## Gemin7 (Gem-associated protein 7), Mus musculus

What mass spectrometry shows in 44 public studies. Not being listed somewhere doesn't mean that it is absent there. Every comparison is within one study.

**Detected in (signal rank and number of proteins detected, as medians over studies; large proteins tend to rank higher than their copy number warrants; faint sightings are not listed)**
• neural progenitor cells  rank 2200 of 6300 (1 study)
• immortalized bone marrow-derived macrophages  rank 2300 of 5100 (1 study)
• C2C12 myotubes  rank 2100 of 3600 (1 study)
• pancreatic epithelial cells  rank 2800 of 5400 (1 study)
• CD8+ T cells  rank 3400 of 6900 (5 studies, 2200 to 4700)
• CD4+ T cells  rank 3200 of 5900 (2 studies, 2900 to 3400)
• hematopoietic progenitor cells  rank 3400 of 6600 (1 study)
• primary myoblasts  rank 3300 of 6000 (1 study)
• Ba/F3 cells  rank 3200 of 4900 (1 study)
• anterior presomitic mesoderm  rank 4200 of 7500 (1 study)
• embryonic stem cells  rank 3900 of 6100 (5 studies, 3500 to 4100)
• CGR8 cells  rank 3900 of 6000 (1 study)
• IMG microglial cells  rank 4400 of 7700 (2 studies, 3900 to 5000)
• Hepa 1-6 cells  rank 4500 of 7800 (1 study)
• pluripotent stem cells  rank 4600 of 7000 (1 study)
• blood progenitor cells  rank 5100 of 8300 (1 study)
• posterior presomitic mesoderm  rank 4800 of 7400 (1 study)
• ovary  rank 5100 of 7900 (1 study)
• spermatocytes  rank 4800 of 7000 (1 study)
• B16-F10 cells  rank 5000 of 7400 (1 study)
• somites  rank 5100 of 7800 (1 study)
• embryonic fibroblasts  rank 5400 of 8200 (3 studies, 4200 to 6300)

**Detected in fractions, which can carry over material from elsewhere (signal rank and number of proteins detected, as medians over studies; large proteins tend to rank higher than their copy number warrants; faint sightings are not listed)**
• bone marrow, cytoplasm  rank 2000 of 8000 (1 study)

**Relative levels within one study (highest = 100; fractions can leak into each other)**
• blastocyst 100, MII oocytes 68, 8-cell embryo 65, late 1-cell embryo 64, down to 4-cell embryo 24
• fractions of neural stem cells: cytosol 100, whole 78, nucleus 46

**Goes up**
• 8-cell embryo vs 4-cell embryo — mouse oocytes and preimplantation embryos — 2.7-fold (n=3)
• activated vs naive — primary B cells from mouse lymph nodes — quantified only in Activated control (n=3)
• CD3/CD28 activation for 48 h vs non-stimulated, empty vector — primary CD4+ T cells from mice transduced with an empty vector — 1.6-fold (n=4)
• day 3 vs day 0 of reprogramming, wild-type — mouse embryonic fibroblasts and early iPSC colonies during reprogramming with Yamanaka factors — 2.5-fold (n=3)
• day 3 vs day 0 of reprogramming, CYLD-deficient — mouse embryonic fibroblasts and early iPSC colonies during reprogramming with Yamanaka factors — 1.7-fold (n=3)
• LPS (24 h) vs untreated — immortalized mouse macrophages (wild type) — 8.2-fold (n=3)

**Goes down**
• Compound 27 Elovl1 inhibitor (5 days) vs vehicle — cytoplasmic fraction of bone marrow cells from INR leukemic mice co-cultured with bone marrow endothelial cells — 1.7-fold (n=3)
• sorafenib vs DMSO — C2C12 mouse myotubes — quantified only in DMSO control (n=3)
• CYLD-deficient vs wild-type, day 3 of reprogramming — mouse embryonic fibroblasts and early iPSC colonies during reprogramming with Yamanaka factors — 1.9-fold (n=3)
• Elp3 knockout vs control, both with 50 nM rapamycin — mouse EPP2 pancreatic cancer cells with doxycycline-induced Cas9 — 1.5-fold (n=5)
• postnatal day 5 vs day 2 — oocytes isolated from mouse ovaries — 1.6-fold (n=6)
• cold (5 °C) vs thermoneutral (30 °C), 3 weeks — subcutaneous white adipose tissue of male C57BL/6J mice — quantified only in sWAT thermoneutral (n=5)

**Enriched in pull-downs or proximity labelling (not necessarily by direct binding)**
• FUS pull-down vs control pull-down — affinity pull-downs from cultured mouse cells — 3.9-fold (n=4)
• 5' cap ssRNA vs 5' hydroxyl ssRNA — nucleic acid affinity pull-downs from lysates of mouse RAW 264.7 macrophages — quantified only in ssRNA-CAP (n=4)
• 5' cap0 ssRNA vs 5' hydroxyl ssRNA — nucleic acid affinity pull-downs from lysates of mouse RAW 264.7 macrophages — quantified only in ssRNA-CAP0 (n=4)
• 5' cap1 ssRNA vs 5' hydroxyl ssRNA — nucleic acid affinity pull-downs from lysates of mouse RAW 264.7 macrophages — quantified only in ssRNA-CAP1 (n=4)
• 5' cap0 dsRNA vs 5' hydroxyl dsRNA — nucleic acid affinity pull-downs from lysates of mouse RAW 264.7 macrophages — quantified only in dsRNA-CAP0 (n=4)

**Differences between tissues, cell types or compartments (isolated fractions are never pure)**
• nucleus vs cytosol — mouse neural stem cells — 2.3-fold lower (n=4)

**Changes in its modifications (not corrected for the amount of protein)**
• S3 phosphorylation (Q9CWY4): p38a deletion (4-hydroxytamoxifen) vs ethanol vehicle — mouse mammary tumour cells with a conditional p38a (Mapk14) allele, SILAC-labelled cultures, phosphopeptide-enriched — 2.4-fold higher (n=7)